**Saccharomyces cerevisiae SAGA complex/NuA4 acetyltransferase complex subunit TRA1 (TRA1)**

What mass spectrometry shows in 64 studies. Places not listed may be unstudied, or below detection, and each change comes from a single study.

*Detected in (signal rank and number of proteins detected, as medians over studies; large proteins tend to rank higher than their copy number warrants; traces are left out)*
- meiotic cells [#510 of 2600 (1 study)]
- cultured cells [#1300 of 3600 (51 studies, middle half 850 to 1800)]

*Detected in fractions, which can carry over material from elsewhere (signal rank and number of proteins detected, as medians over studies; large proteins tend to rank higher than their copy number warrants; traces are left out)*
- cultured cells, nucleus [#57 of 3400 (1 study)]
- cultured cells, chromatin [#170 of 4300 (2 studies, 11 to 320)]
- cultured cells, 24,000 g pellet [#160 of 3400 (1 study)]
- cultured cells, 78,000 g pellet [#160 of 2800 (1 study)]
- cultured cells, 12,000 g pellet [#190 of 3600 (1 study)]
- cultured cells, 6,000 g pellet [#280 of 4000 (1 study)]
- cultured cells, 1,000 g pellet [#300 of 3900 (1 study)]
- cultured cells, carbonate-washed membranes [#300 of 2900 (1 study)]
- cultured cells, crude membranes [#350 of 3500 (1 study)]
- cultured cells, 3,000 g pellet [#390 of 3900 (1 study)]
- cultured cells, mitochondria [#550 of 3000 (1 study)]
- cultured cells, cytosol [#560 of 2600 (1 study)]
- cultured cells, ribosomes [#480 of 1900 (1 study)]
- cultured cells, insoluble fraction [#730 of 3200 (2 studies, 570 to 900)]
- cultured cells, ER membranes, Rtn1 immunoisolation [#620 of 2300 (1 study)]

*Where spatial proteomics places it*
- nucleus [yeast cells]

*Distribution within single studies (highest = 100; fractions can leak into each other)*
- fractions of cultured cells: carbonate-washed membranes 100, crude membranes 81, ER membranes, Rtn1 immunoisolation 60, whole 55
- fractions of cultured cells: 78,000 g pellet 100, 24,000 g pellet 99, 12,000 g pellet 69, 1,000 g pellet 65, down to cytosol 14

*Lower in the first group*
- 46 °C for 30 min vs 25 °C [soluble fraction of Saccharomyces cerevisiae cultures]: quantified only in 25 °C (n=3)
- NatA knockout vs wild type, both grown on glycerol [BY4741 yeast cells]: 2.9-fold (n=3)
- Zeocin vs untreated, in wild-type cells [chromatin fraction of alpha-factor G1-arrested Saccharomyces cerevisiae cells]: 1.3-fold (n=3)

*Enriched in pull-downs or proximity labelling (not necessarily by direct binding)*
- Hsf1 pull-down vs negative control, both after heat shock [immunoprecipitates from Saccharomyces cerevisiae cells]: quantified only in Hsf1 heat shock (n=3)
- GFP-Psf2 pull-down vs untagged control, S phase [anti-GFP pull-downs from Saccharomyces cerevisiae cells]: 2.2-fold (n=3)
- Xrn1-TAP eluate vs total cell extract, post-diauxic shift [Xrn1-TAP affinity purifications from Saccharomyces cerevisiae (BY4741 background) vs total cell extracts of Saccharomyces cerevisiae Xrn1-TAP strain (BY4741 background)]: quantified only in Xrn1-TAP eluate (n=3)

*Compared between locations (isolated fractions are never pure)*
- pellet vs supernatant fraction, unstressed [high-speed sedimentation fractions of cross-linked lysate of Saccharomyces cerevisiae cells expressing Myc-tagged Tpk3]: 1.9-fold higher (n=3)
- Elo3-isolated ER membranes vs whole cell lysate [Saccharomyces cerevisiae cells expressing Elo3 bait grown in SCD complete medium]: 1.4-fold higher (n=3)
- Rtn1-isolated ER membranes vs whole cell lysate [Saccharomyces cerevisiae cells expressing Rtn1 bait grown in SCD complete medium]: 1.4-fold higher (n=3)

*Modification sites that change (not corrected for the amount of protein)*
- S172 phosphorylation (P38811): starvation vs exponential growth [Saccharomyces cerevisiae BY4741 cells]: 2.6-fold lower (n=2)
- S200 phosphorylation (P38811): nitrogen starvation vs exponential growth, wild type [Saccharomyces cerevisiae wild-type cells grown in synthetic dextrose complete medium]: 1.7-fold higher (n=6)
- S2055 phosphorylation (P38811): 8 days of starvation vs exponential growth, both untreated [Saccharomyces cerevisiae cells grown in SD medium]: quantified only in day 8 untreated (n=3)
- S2055 phosphorylation (P38811): starvation vs exponential growth [Saccharomyces cerevisiae BY4741 cells]: 2.7-fold higher (n=2)
- S542 phosphorylation (P38811): starvation vs exponential growth [Saccharomyces cerevisiae BY4741 cells]: 2.6-fold higher (n=2)